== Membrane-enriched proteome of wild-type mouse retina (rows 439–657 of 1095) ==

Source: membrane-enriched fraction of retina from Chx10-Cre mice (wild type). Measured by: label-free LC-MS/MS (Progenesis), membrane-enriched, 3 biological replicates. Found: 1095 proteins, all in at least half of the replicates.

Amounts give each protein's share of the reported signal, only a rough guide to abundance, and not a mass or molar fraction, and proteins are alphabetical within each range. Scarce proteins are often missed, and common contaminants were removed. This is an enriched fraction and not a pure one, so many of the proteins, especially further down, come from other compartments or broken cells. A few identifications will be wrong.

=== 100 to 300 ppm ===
gene_name	protein_name	known_location
Abcb7	Iron-sulfur clusters transporter ABCB7, mitochondrial	mitochondrion
Acaa2	3-ketoacyl-CoA thiolase, mitochondrial	mitochondrion
Acat1	Acetyl-CoA acetyltransferase, mitochondrial	mitochondrion
Acsl1	Long-chain-fatty-acid--CoA ligase 1	mitochondrion and peroxisome
Actr1a	Alpha-centractin	cytoplasm and cytoskeleton
Add3	Gamma-adducin	cytoplasm and cytoskeleton
Afg3l2	Mitochondrial inner membrane m-AAA protease component AFG3L2	mitochondrion
Aldoc	Fructose-bisphosphate aldolase C	
Amph	Amphiphysin	cytoplasmic vesicle and secretory vesicle
Ap3d1	AP-3 complex subunit delta-1	cytoplasm and Golgi
Aqp1	Aquaporin-1	cell membrane
Arl8a	ADP-ribosylation factor-like protein 8A	late endosome membrane and lysosome
Atad1	Outer mitochondrial transmembrane helix translocase	mitochondrion and peroxisome
Atad3a	ATPase family AAA domain-containing protein 3A	mitochondrion
Atp2b4	Plasma membrane calcium-transporting ATPase 4	membrane and cell projection
Atxn10	Ataxin-10	cytoplasm and perinuclear region
Bpnt1	3'(2'),5'-bisphosphate nucleotidase 1	
Cadm3	MGI Symbol	
Camk2b	MGI Symbol	
Camk2g	Calcium/calmodulin-dependent protein kinase type II subunit gamma	sarcoplasmic reticulum membrane
Camkv	CaM kinase-like vesicle-associated protein	cell membrane and cytoplasmic vesicle membrane
Cct6a	MGI Symbol	
Cd44	MGI Symbol	
Cdc42	MGI Symbol	
Cds1	Phosphatidate cytidylyltransferase 1	endoplasmic reticulum
Cenpv	Centromere protein V	chromosome and centromere
Chchd3	MICOS complex subunit Mic19	mitochondrion and cytoplasm
Cmas	MGI Symbol	
Cnrip1	CB1 cannabinoid receptor-interacting protein 1	
Col4a2	Collagen alpha-2(IV) chain	secreted and extracellular space
Copa	MGI Symbol	
Cox4i2	Cytochrome c oxidase subunit 4 isoform 2, mitochondrial	mitochondrion
Cplx4	Complexin-4	synapse and cell membrane
Cs	Citrate synthase, mitochondrial	mitochondrion
Cyp2d22	MGI Symbol	
Dcakd	Dephospho-CoA kinase domain-containing protein	
Diras2	GTP-binding protein Di-Ras2	cell membrane
Dlg4	MGI Symbol	
Dnajc11	DnaJ homolog subfamily C member 11	mitochondrion
Dnajc6	Auxilin	cytoplasmic vesicle and clathrin-coated vesicle
Dpp6	A-type potassium channel modulatory protein DPP6	cell membrane
Dstn	Destrin	
Eef2	Elongation factor 2	cytoplasm and nucleus
Eif4a2	Eukaryotic initiation factor 4A-II	
Farsa	Phenylalanine--tRNA ligase alpha subunit	cytoplasm
Farsb	Phenylalanine--tRNA ligase beta subunit	cytoplasm
Fasn	Fatty acid synthase	cytoplasm and melanosome
Fdps	Farnesyl pyrophosphate synthase	cytoplasm
Fundc2	FUN14 domain-containing protein 2	mitochondrion and nucleus
Gabrb3	Gamma-aminobutyric acid receptor subunit beta-3	postsynaptic cell membrane and cell membrane
Gdap1	Ganglioside-induced differentiation-associated protein 1	mitochondrion and cytoplasm
Gdi1	Rab GDP dissociation inhibitor alpha	cytoplasm and Golgi
Gdpd1	Lysophospholipase D GDPD1	cytoplasm and membrane
Gls	Glutaminase kidney isoform, mitochondrial	mitochondrion and cytoplasm
Gm10123	MGI Symbol	
Gm11273	MGI Symbol	
Gm4987	MGI Symbol	
Gm7263	MGI Symbol	
Gm8991	MGI Symbol	
Gnaq	Guanine nucleotide-binding protein G(q) subunit alpha	cell membrane and Golgi
Gnas	Guanine nucleotide-binding protein G(s) subunit alpha isoforms XLas	cell membrane and apical cell membrane
Gnat2	Guanine nucleotide-binding protein G(t) subunit alpha-2	cell projection and cilium
Gng4	Guanine nucleotide-binding protein G(I)/G(S)/G(O) subunit gamma-4	cell membrane
Gpx4	Phospholipid hydroperoxide glutathione peroxidase GPX4	mitochondrion and cytoplasm
Gtf2i	General transcription factor II-I	cytoplasm and nucleus
Gucy1b1	Guanylate cyclase soluble subunit beta-1	cytoplasm
H2ax	Histone H2AX	nucleus and chromosome
Hadhb	Trifunctional enzyme subunit beta, mitochondrial	mitochondrion and endoplasmic reticulum
Hmox2	Heme oxygenase 2	microsome membrane and endoplasmic reticulum
Hnrnpf	Heterogeneous nuclear ribonucleoprotein F	nucleus and nucleoplasm
Hnrpll	MGI Symbol	
Hspa4l	MGI Symbol	
Icmt	MGI Symbol	
Igsf8	MGI Symbol	
Ipo7	Importin-7	cytoplasm and nucleus
Khdrbs1	KH domain-containing, RNA-binding, signal transduction-associated protein 1	nucleus and cytoplasm
Kiaa0513	Uncharacterized protein KIAA0513	
Lmnb2	MGI Symbol	
Lypla2	Acyl-protein thioesterase 2	cytoplasm
Macf1	MGI Symbol	
Map2k1	Dual specificity mitogen-activated protein kinase kinase 1	cytoplasm and cytoskeleton
Mapk1	MGI Symbol	
Mdh1	Malate dehydrogenase, cytoplasmic	cytoplasm and cytosol
Mpp4	MGI Symbol	
Msi1	RNA-binding protein Musashi homolog 1	cytoplasm and nucleus
mt-Co3	Cytochrome c oxidase subunit 3	mitochondrion
Mta2	Metastasis-associated protein MTA2	nucleus
Mtdh	Protein LYRIC	endoplasmic reticulum and nucleus
Mtfp1	Mitochondrial fission process protein 1	mitochondrion
Mtx1	MGI Symbol	
Myh10	MGI Symbol	
Myh14	Myosin-14	
Ncam2	Neural cell adhesion molecule 2	cell membrane
Ncln	BOS complex subunit NCLN	endoplasmic reticulum
Ndufa3	NADH dehydrogenase [ubiquinone] 1 alpha subcomplex subunit 3	mitochondrion
Ndufa6	NADH dehydrogenase [ubiquinone] 1 alpha subcomplex subunit 6	mitochondrion
Ndufa8	NADH dehydrogenase [ubiquinone] 1 alpha subcomplex subunit 8	mitochondrion
Ndufs7	NADH dehydrogenase [ubiquinone] iron-sulfur protein 7, mitochondrial	mitochondrion
Nedd4	E3 ubiquitin-protein ligase NEDD4	cytoplasm and nucleus
Nfasc	Neurofascin	cell membrane
Nlgn2	Neuroligin-2	cell membrane and postsynaptic cell membrane
Nop58	MGI Symbol	
Ociad1	OCIA domain-containing protein 1	endosome
Palm	Paralemmin-1	cell membrane and cell projection
Pfkm	ATP-dependent 6-phosphofructokinase, muscle type	cytoplasm and cell projection
Pgm2l1	Glucose 1,6-bisphosphate synthase	cytoplasm and cytosol
Pgrmc2	Membrane-associated progesterone receptor component 2	membrane and nucleus
Por	NADPH--cytochrome P450 reductase	endoplasmic reticulum
Ppp2r1b	MGI Symbol	
Ppp2r5d	MGI Symbol	
Ppp2r5e	Serine/threonine-protein phosphatase 2A 56 kDa regulatory subunit epsilon isoform	cytoplasm
Prkar2a	MGI Symbol	
Prkar2b	cAMP-dependent protein kinase type II-beta regulatory subunit	cytoplasm and cell membrane
Prpf8	Pre-mRNA-processing-splicing factor 8	nucleus
Psmc5	26S proteasome regulatory subunit 8	cytoplasm and nucleus
Psmc6	26S proteasome regulatory subunit 10B	cytoplasm and nucleus
Psmd3	26S proteasome non-ATPase regulatory subunit 3	
Psmd5	26S proteasome non-ATPase regulatory subunit 5	
Puf60	Poly(U)-binding-splicing factor PUF60	nucleus
Pura	Transcriptional activator protein Pur-alpha	nucleus
Pycr3	Pyrroline-5-carboxylate reductase 3	cytoplasm
Rab18	MGI Symbol	
Rab5c	MGI Symbol	
Rala	Ras-related protein Ral-A	cell membrane and cleavage furrow
Rap1b	Ras-related protein Rap-1b	cell membrane and cytoplasm
Rbm14	RNA-binding protein 14	nucleus and nucleolus
Rbm39	RNA-binding protein 39	nucleus
Reep5	MGI Symbol	
Rgs9	Regulator of G-protein signaling 9	membrane
Rheb	GTP-binding protein Rheb	endomembrane system and lysosome
Rnh1	Ribonuclease inhibitor	cytoplasm and nucleus
Rpl10a	MGI Symbol	
Rpl17	Large ribosomal subunit protein uL22	cytoplasm
Rpl21	Large ribosomal subunit protein eL21	cytoplasm and cytosol
Rpl27	Large ribosomal subunit protein eL27	cytoplasm and cytosol
Rpl30	Large ribosomal subunit protein eL30	cytoplasm
Rps14	Small ribosomal subunit protein uS11	cytoplasm and nucleus
Rps20	Small ribosomal subunit protein uS10	cytoplasm
Rtn1	Reticulon-1	endoplasmic reticulum and Golgi
Rufy3	Protein RUFY3	cytoplasm and endomembrane system
Sacm1l	Phosphatidylinositol-3-phosphatase SAC1	endoplasmic reticulum and Golgi
Sept7	MGI Symbol	
Slc1a4	MGI Symbol	
Slc24a4	MGI Symbol	
Slc25a1	Tricarboxylate transport protein, mitochondrial	mitochondrion
Slc27a1	Long-chain fatty acid transport protein 1	cell membrane and mitochondrion
Slc38a3	Sodium-coupled neutral amino acid transporter 3	cell membrane and basolateral cell membrane
Slc4a10	Sodium-driven chloride bicarbonate exchanger	basolateral cell membrane and apical cell membrane
Slc7a5	Large neutral amino acids transporter small subunit 1	apical cell membrane and cell membrane
Spnb3	MGI Symbol	
Srp54	Signal recognition particle subunit SRP54	nucleus and cytoplasm
Suclg1	Succinate--CoA ligase [ADP/GDP-forming] subunit alpha, mitochondrial	mitochondrion
Syngr3	Synaptogyrin-3	cytoplasmic vesicle and secretory vesicle
Tecr	Very-long-chain enoyl-CoA reductase	endoplasmic reticulum
Tkt	Transketolase	
Tm9sf2	Transmembrane 9 superfamily member 2	endosome membrane and Golgi
Tmed2	Transmembrane emp24 domain-containing protein 2	cytoplasmic vesicle membrane and cytoplasmic vesicle
Tmed7	MGI Symbol	
Tmem201	Transmembrane protein 201	nucleus
Tmem35a	Novel acetylcholine receptor chaperone	peroxisome and cytoplasmic vesicle
Tmpo	Lamina-associated polypeptide 2, isoforms beta/delta/epsilon/gamma	nucleus and chromosome
Ube2v1	Ubiquitin-conjugating enzyme E2 variant 1	nucleus
Uqcr11	Cytochrome b-c1 complex subunit 10	mitochondrion
Uqcrb	MGI Symbol	
Uqcrfs1	Cytochrome b-c1 complex subunit Rieske, mitochondrial	mitochondrion
Uso1	General vesicular transport factor p115	cytoplasm and cytosol
Vat1l	Synaptic vesicle membrane protein VAT-1 homolog-like	
Wdr7	WD repeat-containing protein 7	
Ywhag	14-3-3 protein gamma	cytoplasm and cytosol
Znf512	Zinc finger protein 512	nucleus

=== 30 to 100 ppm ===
gene	name	known_location
Abca8b	ABC-type organic anion transporter ABCA8B	cell membrane and basolateral cell membrane
Abhd16a	Phosphatidylserine lipase ABHD16A	membrane
Actn4	Alpha-actinin-4	nucleus and cytoplasm
Actr1b	Beta-centractin	cytoplasm and cytoskeleton
Ahcyl1	S-adenosylhomocysteine hydrolase-like protein 1	endoplasmic reticulum and cytoplasm
Arl3	ADP-ribosylation factor-like protein 3	Golgi and cytoplasm
Ass1	Argininosuccinate synthase	cytoplasm and cytosol
Atp2b3	MGI Symbol	
Atp6ap2	Renin receptor	endoplasmic reticulum and lysosome
Camk2a	MGI Symbol	
Ccar2	Cell cycle and apoptosis regulator protein 2	nucleus and cytoplasm
Chd4	Chromodomain-helicase-DNA-binding protein 4	nucleus and cytoplasm
Clasp2	MGI Symbol	
Copb1	Coatomer subunit beta	cytoplasm and Golgi
Copg1	Coatomer subunit gamma-1	cytoplasm and cytosol
Ddah2	Putative hydrolase DDAH2	cytoplasm and mitochondrion
Ddx19b	MGI Symbol	
Dync1li1	Cytoplasmic dynein 1 light intermediate chain 1	cytoplasm and chromosome
Elmod2	ELMO domain-containing protein 2	
Glyr1	Cytokine-like nuclear factor N-PAC	nucleus and chromosome
Gm9396	MGI Symbol	
Gpi	Glucose-6-phosphate isomerase	cytoplasm and secreted
Hnrnpc	MGI Symbol	
Hnrnph3	MGI Symbol	
Hspa5	Endoplasmic reticulum chaperone BiP	endoplasmic reticulum and melanosome
Impa1	MGI Symbol	
Ina	Alpha-internexin	
Itpa	Inosine triphosphate pyrophosphatase	cytoplasm
Lancl2	LanC-like protein 2	nucleus and cytoplasm
Lonp1	Lon protease homolog, mitochondrial	mitochondrion
Ndrg1	Protein NDRG1	cytoplasm and cytosol
Nrxn3	Neurexin-3	presynaptic cell membrane
Nup93	Nuclear pore complex protein Nup93	nucleus and nuclear pore complex
Pebp1	Phosphatidylethanolamine-binding protein 1	cytoplasm
Plxnb2	Plexin-B2	cell membrane
Ppp1cb	Serine/threonine-protein phosphatase PP1-beta catalytic subunit	cytoplasm and nucleus
Pygm	Glycogen phosphorylase, muscle form	
Rab6a	Ras-related protein Rab-6A	Golgi and cytoplasmic vesicle
Sarm1	NAD(+) hydrolase SARM1	cytoplasm and cell projection
Sccpdh	Saccharopine dehydrogenase-like oxidoreductase	
Sirpa	Tyrosine-protein phosphatase non-receptor type substrate 1	membrane
Slc25a27	Mitochondrial uncoupling protein 4	mitochondrion and cell projection
Ssb	Lupus La protein homolog	nucleus
Surf4	Surfeit locus protein 4	endoplasmic reticulum and Golgi
Tnfaip3	Tumor necrosis factor alpha-induced protein 3	cytoplasm and nucleus
U2af2	MGI Symbol	
Uba2	SUMO-activating enzyme subunit 2	cytoplasm and nucleus
Unc119	Protein unc-119 homolog A	cytoplasm and cytoskeleton
Vps35	Vacuolar protein sorting-associated protein 35	cytoplasm and membrane